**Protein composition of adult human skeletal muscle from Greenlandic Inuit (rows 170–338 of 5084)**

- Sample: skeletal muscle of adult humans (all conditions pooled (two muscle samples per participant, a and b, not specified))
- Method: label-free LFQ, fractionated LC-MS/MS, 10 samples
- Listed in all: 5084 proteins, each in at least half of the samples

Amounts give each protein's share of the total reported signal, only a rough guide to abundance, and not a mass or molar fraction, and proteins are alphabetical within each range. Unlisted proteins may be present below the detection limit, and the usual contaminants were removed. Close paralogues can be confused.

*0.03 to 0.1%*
- Acyl-coenzyme A thioesterase 1 (ACOT1/ACOT2)
- Fatty acid CoA ligase Acsl3 (ACSL3)
- Actin, cytoplasmic 1 (ACTB/ACTG1)
- Alpha-actinin-1 (ACTN1)
- Aldo-keto reductase family 1 member B1 (AKR1B1)
- AMP deaminase 1 (AMPD1)
- Ankyrin repeat domain-containing protein 35 (ANKRD35)
- Annexin A6 (ANXA6)
- Apolipoprotein B-100 (APOB)
- C->U-editing enzyme APOBEC-2 (APOBEC2)
- Rho GTPase-activating protein 21 (ARHGAP21)
- Actin related protein 2/3 complex subunit 1A (ARPC1A)
- ATP synthase F(1) complex subunit delta, mitochondrial (ATP5F1D)
- ATP synthase F(0) complex subunit g, mitochondrial (ATP5MG)
- ATP synthase F(0) complex subunit k, mitochondrial (ATP5MK)
- ATP synthase peripheral stalk subunit b, mitochondrial (ATP5PB)
- ATP synthase peripheral stalk subunit OSCP, mitochondrial (ATP5PO)
- V-type proton ATPase subunit H (ATP6V1H)
- Phospholipid-transporting ATPase IK (ATP8B3)
- Protein bicaudal D homolog 2 (BICD2)
- Myc box-dependent-interacting protein 1 (BIN1)
- Flavin reductase (NADPH) (BLVRB)
- Nucleosome-remodeling factor subunit BPTF (BPTF)
- Bromodomain and WD repeat-containing protein 1 (BRWD1)
- Uncharacterized protein C16orf96 (C16orf96)
- Voltage-dependent T-type calcium channel subunit alpha-1G (CACNA1G)
- F-actin-capping protein subunit alpha-2 (CAPZA2)
- Carnosine synthase 1 (CARNS1)
- Calsequestrin-2 (CASQ2)
- Cdc42 effector protein 4 (CDC42EP4)
- CCAAT/enhancer-binding protein alpha (CEBPA)
- Cadherin EGF LAG seven-pass G-type receptor 3 (CELSR3)
- Cofilin-2 (CFL2)
- Carbohydrate sulfotransferase 11 (CHST11)
- Chloride intracellular channel protein 5 (CLIC5)
- Cardiomyopathy-associated protein 5 (CMYA5)
- Collagen alpha-1(XXIII) chain (COL23A1)
- Collagen alpha-1(VI) chain (COL6A1)
- Catechol O-methyltransferase (COMT)
- Coatomer subunit alpha (COPA)
- Coatomer subunit gamma-1 (COPG1)
- Carnitine O-acetyltransferase (CRAT)
- Quinone oxidoreductase (CRYZ)
- Citrate synthase, mitochondrial (CS)
- NADH-cytochrome b5 reductase 1 (CYB5R1)
- Cytochrome c1, heme protein, mitochondrial (CYC1)
- Dystonin (DST)
- Nondiscriminating glutamyl-tRNA synthetase EARS2, mitochondrial (EARS2)
- Enoyl-CoA hydratase, mitochondrial (ECHS1)
- Eukaryotic translation initiation factor 2A (EIF2A)
- Gamma-enolase (ENO2)
- Epidermal growth factor receptor substrate 15-like 1 (EPS15L1)
- Fructose-1,6-bisphosphatase isozyme 2 (FBP2)
- Farnesyl pyrophosphate synthase (FDPS)
- Fumarate hydratase, mitochondrial (FH)
- FH1/FH2 domain-containing protein 3 (FHOD3)
- Peptidyl-prolyl cis-trans isomerase FKBP3 (FKBP3)
- Flotillin-2 (FLOT2)
- Focadhesin (FOCAD)
- Glutamine amidotransferase-like class 1 domain-containing protein 3, mitochondrial (GATD3)
- Glycolipid transfer protein (GLTP)
- Glycerol-3-phosphate dehydrogenase [NAD(+)], cytoplasmic (GPD1)
- Glutathione S-transferase Mu 2 (GSTM2)
- Glycogenin-1 (GYG1)
- Glycogen [starch] synthase, muscle (GYS1)
- Histone H1.0 (H1-0)
- Histone H1.4 (H1-4)
- Histone H2B type 1-L (H2BC13/H2BC9/H2BC15/…)
- Hydroxyacyl-coenzyme A dehydrogenase, mitochondrial (HADH)
- Trifunctional enzyme subunit alpha, mitochondrial (HADHA)
- Heterogeneous nuclear ribonucleoprotein U (HNRNPU)
- Homer protein homolog 1 (HOMER1)
- Homer protein homolog 3 (HOMER3)
- Heat shock protein HSP 90-alpha (HSP90AA1)
- Heat shock 70 kDa protein 1A (HSPA1A/HSPA1B)
- Heat shock-related 70 kDa protein 2 (HSPA2)
- Heat shock 70 kDa protein 4 (HSPA4)
- Heat shock protein beta-6 (HSPB6)
- Heat shock protein beta-7 (HSPB7)
- Immunoglobulin-like and fibronectin type III domain-containing protein 1 (IGFN1)
- MICOS complex subunit MIC60 (IMMT)
- Kinesin-like protein KIF26B (KIF26B)
- L-lactate dehydrogenase B chain (LDHB)
- Mitochondrial proton/calcium exchanger protein (LETM1)
- Lemur tyrosine kinase 3 (LMTK3)
- Low-density lipoprotein receptor-related protein 1B (LRP1B)
- Amine oxidase [flavin-containing] A (MAOA)
- NADP-dependent malic enzyme (ME1)
- NAD-dependent malic enzyme, mitochondrial (ME2)
- Mitofusin-2 (MFN2)
- Glutathione S-transferase 3, mitochondrial (MGST3)
- Moesin (MSN)
- Cytochrome c oxidase subunit 2 (MT-CO2)
- Monofunctional C1-tetrahydrofolate synthase, mitochondrial (MTHFD1L)
- Myosin-11 (MYH11)
- Myosin light chain 5 (MYL5)
- Myosin light chain kinase 2, skeletal/cardiac muscle (MYLK2)
- Unconventional myosin-XVIIIb (MYO18B)
- Unconventional myosin-IXb (MYO9B)
- Myomesin-3 (MYOM3)
- Neuron navigator 3 (NAV3)
- Neurobeachin (NBEA)
- Protein NDRG2 (NDRG2)
- Cytochrome c oxidase subunit NDUFA4 (NDUFA4)
- NADH dehydrogenase (ubiquinone) complex I, assembly factor 6 (NDUFAF6)
- NADH-ubiquinone oxidoreductase 75 kDa subunit, mitochondrial (NDUFS1)
- NADH dehydrogenase [ubiquinone] flavoprotein 1, mitochondrial (NDUFV1)
- E3 ubiquitin-protein ligase NEURL1 (NEURL1)
- Protein NipSnap homolog 2 (NIPSNAP2)
- NAD(P) transhydrogenase, mitochondrial (NNT)
- Nuclear pore complex protein Nup93 (NUP93)
- Protein-arginine deiminase type-2 (PADI2)
- PAN2-PAN3 deadenylation complex catalytic subunit PAN2 (PAN2)
- Parkinson disease protein 7 (PARK7)
- Protocadherin gamma-A10 (PCDHGA10)
- Programmed cell death 6-interacting protein (PDCD6IP)
- Pyruvate dehydrogenase E1 component subunit alpha, somatic form, mitochondrial (PDHA1)
- Pyruvate dehydrogenase E1 component subunit beta, mitochondrial (PDHB)
- PDZ domain-containing protein 7 (PDZD7)
- 6-phosphofructo-2-kinase/fructose-2,6-bisphosphatase 4 (PFKFB4)
- ATP-dependent 6-phosphofructokinase, liver type (PFKL)
- 1-phosphatidylinositol 4,5-bisphosphate phosphodiesterase beta-1 (PLCB1)
- Peptidyl-prolyl cis-trans isomerase A (PPIA)
- Peroxiredoxin-2 (PRDX2)
- Peroxiredoxin-5, mitochondrial (PRDX5)
- Peroxiredoxin-6 (PRDX6)
- Ras-related protein Rab-32 (RAB32)
- Large ribosomal subunit protein eL15 (RPL15)
- Large ribosomal subunit protein uL15 (RPL27A)
- Large ribosomal subunit protein uL4 (RPL4)
- 40S ribosomal protein S15 (RPS15)
- Reticulon-2 (RTN2)
- Ryanodine receptor 1 (RYR1)
- Mitochondrial 2-oxoglutarate/malate carrier protein (SLC25A11)
- Electrogenic aspartate/glutamate antiporter SLC25A12, mitochondrial (SLC25A12)
- Solute carrier family 25 member 3 (SLC25A3)
- Histone-lysine N-methyltransferase SMYD1 (SMYD1)
- Staphylococcal nuclease domain-containing protein 1 (SND1)
- Sorting nexin-6 (SNX6)
- Superoxide dismutase [Mn], mitochondrial (SOD2)
- Sarcalumenin (SRL)
- Serine/threonine-protein kinase 35 (STK35)
- Synaptophysin-like protein 2 (SYPL2)
- Serotransferrin (TF)
- Protein-glutamine gamma-glutamyltransferase 2 (TGM2)
- Transmembrane and coiled-coil domains protein 1 (TMCC1)
- Troponin C, slow skeletal and cardiac muscles (TNNC1)
- Transcription intermediary factor 1-beta (TRIM28)
- Tripartite motif-containing protein 72 (TRIM72)
- Tubulin--tyrosine ligase (TTL)
- Tubulin alpha-1B chain (TUBA1B)
- Tubulin alpha-4A chain (TUBA4A)
- Tubulin beta-4B chain (TUBB4B)
- Thioredoxin (TXN)
- Thioredoxin-like protein 1 (TXNL1)
- Ubiquitin-like modifier-activating enzyme 1 (UBA1)
- Putative mitochondrial transporter UCP3 (UCP3)
- Ubiquitin recognition factor in ER-associated degradation protein 1 (UFD1)
- UTP--glucose-1-phosphate uridylyltransferase (UGP2)
- Cytochrome b-c1 complex subunit 9 (UQCR10)
- Ubiquitin carboxyl-terminal hydrolase 14 (USP14)
- Non-selective voltage-gated ion channel VDAC2 (VDAC2)
- Vimentin (VIM)
- Vacuolar protein sorting-associated protein 4A (VPS4A)
- WD repeat and FYVE domain-containing protein 3 (WDFY3)
- Xin actin-binding repeat-containing protein 1 (XIRP1)
- 14-3-3 protein epsilon (YWHAE)
- 14-3-3 protein gamma (YWHAG)
- Zinc finger protein 318 (ZNF318)